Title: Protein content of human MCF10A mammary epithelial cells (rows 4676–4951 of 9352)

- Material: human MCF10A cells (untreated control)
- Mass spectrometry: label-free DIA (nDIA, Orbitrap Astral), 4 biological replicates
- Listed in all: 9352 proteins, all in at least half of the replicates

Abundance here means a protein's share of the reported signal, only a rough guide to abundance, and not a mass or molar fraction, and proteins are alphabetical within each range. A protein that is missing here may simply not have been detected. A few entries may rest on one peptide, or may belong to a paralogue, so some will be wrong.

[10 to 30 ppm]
gene,protein
AAMDC,Mth938 domain-containing protein
ABCB8,Mitochondrial potassium channel ATP-binding subunit
ACOX3,Peroxisomal acyl-coenzyme A oxidase 3
ACYP2,Acylphosphatase-2
AGAP3,"Arf-GAP with GTPase, ANK repeat and PH domain-containing protein 3"
AMFR,E3 ubiquitin-protein ligase AMFR
AMZ2,Archaemetzincin-2
ANAPC5,Anaphase-promoting complex subunit 5
ANKRD26,Ankyrin repeat domain-containing protein 26
APH1A,Gamma-secretase subunit APH-1A
APOBEC3C,DNA dC->dU-editing enzyme APOBEC-3C
APTX,Aprataxin
ARHGAP12,Rho GTPase-activating protein 12
ARHGAP32,Rho GTPase-activating protein 32
ARHGEF10,Rho guanine nucleotide exchange factor 10
ARL15,ADP-ribosylation factor-like protein 15
ARL5B,ADP-ribosylation factor-like protein 5B
ASDURF,ASNSD1 upstream open reading frame protein
ASPSCR1,Tether containing UBX domain for GLUT4
ATF7IP,Activating transcription factor 7-interacting protein 1
ATPAF2,ATP synthase mitochondrial F1 complex assembly factor 2
BBX,HMG box transcription factor BBX
BCKDHB,"2-oxoisovalerate dehydrogenase subunit beta, mitochondrial"
BCL7B,B-cell CLL/lymphoma 7 protein family member B
BIN3,Bridging integrator 3
BLOC1S3,Biogenesis of lysosome-related organelles complex 1 subunit 3
BPTF,Nucleosome-remodeling factor subunit BPTF
BRAT1,Integrator complex assembly factor BRAT1
BRCA2,Breast cancer type 2 susceptibility protein
BRD1,Bromodomain-containing protein 1
BRD2,Bromodomain-containing protein 2
C2orf49,Ashwin
C4A,Complement C4-A
CC2D1B,Coiled-coil and C2 domain-containing protein 1B
CCDC137,Coiled-coil domain-containing protein 137
CCDC97,Coiled-coil domain-containing protein 97
CCNT1,Cyclin-T1
CDC42EP1,Cdc42 effector protein 1
CELSR1,Cadherin EGF LAG seven-pass G-type receptor 1
CENPC,Centromere protein C
CEP131,Centrosomal protein of 131 kDa
CEP170B,Centrosomal protein of 170 kDa protein B
CERT1,Ceramide transfer protein
CHTF18,Chromosome transmission fidelity protein 18 homolog
CIAO2A,Cytosolic iron-sulfur assembly component 2A
CKAP2,Cytoskeleton-associated protein 2
CLDN1,Claudin-1
CLIP2,CAP-Gly domain-containing linker protein 2
CLUL1,Clusterin-like protein 1
CMTM7,CKLF-like MARVEL transmembrane domain-containing protein 7
CNOT11,CCR4-NOT transcription complex subunit 11
COMMD1,COMM domain-containing protein 1
COQ3,"Ubiquinone biosynthesis O-methyltransferase, mitochondrial"
CREG1,Protein CREG1
CROT,Peroxisomal carnitine O-octanoyltransferase
CTNNBIP1,Beta-catenin-interacting protein 1
D2HGDH,"D-2-hydroxyglutarate dehydrogenase, mitochondrial"
DAB2IP,Disabled homolog 2-interacting protein
DCAF6,DDB1- and CUL4-associated factor 6
DDA1,DET1- and DDB1-associated protein 1
DDX28,Probable ATP-dependent RNA helicase DDX28
DESI1,Desumoylating isopeptidase 1
DGLUCY,"D-glutamate cyclase, mitochondrial"
DLG3,Disks large homolog 3
DLG5,Disks large homolog 5
DLGAP5,Disks large-associated protein 5
DMAC2,Distal membrane-arm assembly complex protein 2
DPF2,Zinc finger protein ubi-d4
DPH2,2-(3-amino-3-carboxypropyl)histidine synthase subunit 2
DTNA,Dystrobrevin alpha
DUS3L,tRNA-dihydrouridine(47) synthase [NAD(P)(+)]-like
DVL1,Segment polarity protein dishevelled homolog DVL-1
ELAVL4,ELAV-like protein 4
ELMO2,Engulfment and cell motility protein 2
EMB,Embigin
EPB41L5,Band 4.1-like protein 5
ERCC6,DNA excision repair protein ERCC-6
FAM83B,Protein FAM83B
FBXO2,F-box only protein 2
FKBP14,Peptidyl-prolyl cis-trans isomerase FKBP14
FN3K,Fructosamine-3-kinase
G6PC3,Glucose-6-phosphatase 3
GALNT6,Polypeptide N-acetylgalactosaminyltransferase 6
GATC,"Glutamyl-tRNA(Gln) amidotransferase subunit C, mitochondrial"
GCHFR,GTP cyclohydrolase 1 feedback regulatory protein
GEMIN6,Gem-associated protein 6
GNB1L,Guanine nucleotide-binding protein subunit beta-like protein 1
GNG10,Guanine nucleotide-binding protein G(I)/G(S)/G(O) subunit gamma-10
GNL3L,Guanine nucleotide-binding protein-like 3-like protein
GNPTAB,N-acetylglucosamine-1-phosphotransferase subunits alpha/beta
GOLIM4,Golgi integral membrane protein 4
GTF2E1,General transcription factor IIE subunit 1
H2AX,Histone H2AX
H6PD,GDH/6PGL endoplasmic bifunctional protein
HDAC3,Histone deacetylase 3
HERC2,E3 ubiquitin-protein ligase HERC2
HGSNAT,Heparan-alpha-glucosaminide N-acetyltransferase
HLCS,Biotin--protein ligase
HLTF,Helicase-like transcription factor
HMCES,Abasic site processing protein HMCES
HMMR,Hyaluronan mediated motility receptor
HSD17B11,Estradiol 17-beta-dehydrogenase 11
ICAM1,Intercellular adhesion molecule 1
IFRD2,Interferon-related developmental regulator 2
IGSF8,Immunoglobulin superfamily member 8
INIP,SOSS complex subunit C
INTS10,Integrator complex subunit 10
INTS2,Integrator complex subunit 2
INTS8,Integrator complex subunit 8
ITPKC,Inositol-trisphosphate 3-kinase C
ITSN2,Intersectin-2
JUND,Transcription factor JunD
KANK2,KN motif and ankyrin repeat domain-containing protein 2
KDM5C,Lysine-specific demethylase 5C
KIF1B,Kinesin-like protein KIF1B
KIF3A,Kinesin-like protein KIF3A
KIF3B,Kinesin-like protein KIF3B
KIRREL1,Kin of IRRE-like protein 1
KLHDC10,Kelch domain-containing protein 10
KLHDC4,Kelch domain-containing protein 4
KNTC1,Kinetochore-associated protein 1
LDAF1,Lipid droplet assembly factor 1
LPIN1,Phosphatidate phosphatase LPIN1
LYSMD2,LysM and putative peptidoglycan-binding domain-containing protein 2
MAFF,Transcription factor MafF
MAN2B1,Lysosomal alpha-mannosidase
MAP3K7,Mitogen-activated protein kinase kinase kinase 7
MAP7,Ensconsin
MARK3,MAP/microtubule affinity-regulating kinase 3
MATK,Megakaryocyte-associated tyrosine-protein kinase
MAU2,MAU2 chromatid cohesion factor homolog
MBP,Myelin basic protein
MED14,Mediator of RNA polymerase II transcription subunit 14
MEN1,Menin
MFN1,Mitofusin-1
MGAT1,"Alpha-1,3-mannosyl-glycoprotein 2-beta-N-acetylglucosaminyltransferase"
MICU2,"Calcium uptake protein 2, mitochondrial"
MMS22L,Protein MMS22-like
MNAT1,CDK-activating kinase assembly factor MAT1
MOB2,MOB kinase activator 2
MORC3,MORC family CW-type zinc finger protein 3
MRPS18C,Small ribosomal subunit protein bS18m
MSMO1,Methylsterol monooxygenase 1
MTARC2,Mitochondrial amidoxime reducing component 2
NAA16,"N-alpha-acetyltransferase 16, NatA auxiliary subunit"
NAV1,Neuron navigator 1
NAXD,ATP-dependent (S)-NAD(P)H-hydrate dehydratase
NBEAL1,Neurobeachin-like protein 1
NBEAL2,Neurobeachin-like protein 2
NCBP3,Nuclear cap-binding protein subunit 3
NDUFA1,NADH dehydrogenase [ubiquinone] 1 alpha subcomplex subunit 1
NDUFAF5,"Arginine-hydroxylase NDUFAF5, mitochondrial"
NDUFAF6,"NADH dehydrogenase (ubiquinone) complex I, assembly factor 6"
NEDD1,Protein NEDD1
NKIRAS2,NF-kappa-B inhibitor-interacting Ras-like protein 2
NMES1,Normal mucosa of esophagus-specific gene 1 protein
NMI,N-myc-interactor
NUDT15,Nucleotide triphosphate diphosphatase NUDT15
NUP42,Nucleoporin NUP42
OARD1,ADP-ribose glycohydrolase OARD1
OMA1,"Metalloendopeptidase OMA1, mitochondrial"
ORC3,Origin recognition complex subunit 3
PAPSS2,Bifunctional 3'-phosphoadenosine 5'-phosphosulfate synthase 2
PARVB,Beta-parvin
PDE4DIP,Myomegalin
PDK1,"[Pyruvate dehydrogenase (acetyl-transferring)] kinase isozyme 1, mitochondrial"
PEX16,Peroxisomal membrane protein PEX16
PGM2L1,"Glucose 1,6-bisphosphate synthase"
PHF3,PHD finger protein 3
PHF8,Histone lysine demethylase PHF8
PHLDA3,Pleckstrin homology-like domain family A member 3
PIGG,"GPI ethanolamine phosphate transferase 2, catalytic subunit"
PIP5K1A,Phosphatidylinositol 4-phosphate 5-kinase type-1 alpha
PITX2,Pituitary homeobox 2
PLEKHA2,Pleckstrin homology domain-containing family A member 2
PMS2,Mismatch repair endonuclease PMS2
PNISR,Arginine/serine-rich protein PNISR
POLD2,DNA polymerase delta subunit 2
POLR3B,DNA-directed RNA polymerase III subunit RPC2
POLR3D,DNA-directed RNA polymerase III subunit RPC4
POMGNT2,"Protein O-linked-mannose beta-1,4-N-acetylglucosaminyltransferase 2"
POP5,Ribonuclease P/MRP protein subunit POP5
PPP4R2,Serine/threonine-protein phosphatase 4 regulatory subunit 2
PRMT6,Protein arginine N-methyltransferase 6
PTGR2,Prostaglandin reductase 2
QRSL1,"Glutamyl-tRNA(Gln) amidotransferase subunit A, mitochondrial"
RAB38,Ras-related protein Rab-38
RABEP1,Rab GTPase-binding effector protein 1
RAI1,Retinoic acid-induced protein 1
RALGPS2,Ras-specific guanine nucleotide-releasing factor RalGPS2
RANBP9,Ran-binding protein 9
RASA2,Ras GTPase-activating protein 2
RASAL1,RasGAP-activating-like protein 1
RBIS,Ribosomal biogenesis factor
RBMX2,"RNA-binding motif protein, X-linked 2"
RBPJ,Recombining binding protein suppressor of hairless
RBPMS2,RNA-binding protein with multiple splicing 2
RDH10,Retinol dehydrogenase 10
REXO4,RNA exonuclease 4
RIC8B,Chaperone Ric-8B
RIGI,Antiviral innate immune response receptor RIG-I
RIMOC1,RAB7A-interacting MON1-CCZ1 complex subunit 1
RIOK3,Serine/threonine-protein kinase RIO3
RNASEL,2-5A-dependent ribonuclease
RNF25,E3 ubiquitin-protein ligase RNF25
RPP25L,Ribonuclease P protein subunit p25-like protein
RRAGC,Ras-related GTP-binding protein C
RUSF1,RUS family member 1
RWDD4,RWD domain-containing protein 4
SASS6,Spindle assembly abnormal protein 6 homolog
SBNO2,Protein strawberry notch homolog 2
SCARB1,Scavenger receptor class B member 1
SEC22A,Vesicle-trafficking protein SEC22a
SEPHS2,"Selenide, water dikinase 2"
SGTB,Small glutamine-rich tetratricopeptide repeat-containing protein beta
SLC12A9,Solute carrier family 12 member 9
SLC1A3,Excitatory amino acid transporter 1
SLC27A2,Long-chain fatty acid transport protein 2
SLC4A1AP,Kanadaptin
SLC4A2,Anion exchange protein 2
SLC9A1,Sodium/hydrogen exchanger 1
SLITRK5,SLIT and NTRK-like protein 5
SLMAP,Sarcolemmal membrane-associated protein
SMARCAD1,SWI/SNF-related matrix-associated actin-dependent regulator of chromatin subfamily A containing DEAD/H box 1
SOX15,Transcription factor SOX-15
SPECC1L,Cytospin-A
SPRR2D,Small proline-rich protein 2D
SRXN1,Sulfiredoxin-1
STARD7,"StAR-related lipid transfer protein 7, mitochondrial"
STAT5A,Signal transducer and activator of transcription 5A
STK11IP,Serine/threonine-protein kinase 11-interacting protein
STK38L,Serine/threonine-protein kinase 38-like
STX10,Syntaxin-10
SUGP2,SURP and G-patch domain-containing protein 2
TACC3,Transforming acidic coiled-coil-containing protein 3
TBC1D22A,TBC1 domain family member 22A
TCF25,Ribosome quality control complex subunit TCF25
TCP11L1,T-complex protein 11-like protein 1
TDRD15,Tudor domain-containing protein 15
TGOLN2,Trans-Golgi network integral membrane protein 2
TIMM29,Mitochondrial import inner membrane translocase subunit Tim29
TIMP1,Metalloproteinase inhibitor 1
TIMP3,Metalloproteinase inhibitor 3
TJAP1,Tight junction-associated protein 1
TLE3,Transducin-like enhancer protein 3
TMED8,Protein TMED8
TMEM131,Transmembrane protein 131
TMEM41A,Transmembrane protein 41A
TMEM63B,Mechanosensitive cation channel TMEM63B
TMEM68,DGAT1/2-independent enzyme synthesizing storage lipids
TNC,Tenascin
TRABD,TraB domain-containing protein
TSPAN13,Tetraspanin-13
TSPAN14,Tetraspanin-14
TSPYL1,Testis-specific Y-encoded-like protein 1
TTC13,Tetratricopeptide repeat protein 13
TTN,Titin
TUT4,Terminal uridylyltransferase 4
TUT7,Terminal uridylyltransferase 7
TYW5,tRNA wybutosine-synthesizing protein 5
UBB/UBC,Polyubiquitin-B
UBP1,Upstream-binding protein 1
UCKL1,Uridine-cytidine kinase-like 1
UPF3B,Regulator of nonsense transcripts 3B
UQCRH,"Cytochrome b-c1 complex subunit 6, mitochondrial"
USF1,Upstream stimulatory factor 1
USP40,Ubiquitin carboxyl-terminal hydrolase 40
WAPL,Wings apart-like protein homolog
WDR13,WD repeat-containing protein 13
WDR6,tRNA (34-2'-O)-methyltransferase regulator WDR6
WIPI2,WD repeat domain phosphoinositide-interacting protein 2
WWP1,NEDD4-like E3 ubiquitin-protein ligase WWP1
XPO6,Exportin-6
ZFY,Zinc finger Y-chromosomal protein
ZNHIT2,Zinc finger HIT domain-containing protein 2
ZNHIT6,Box C/D snoRNA protein 1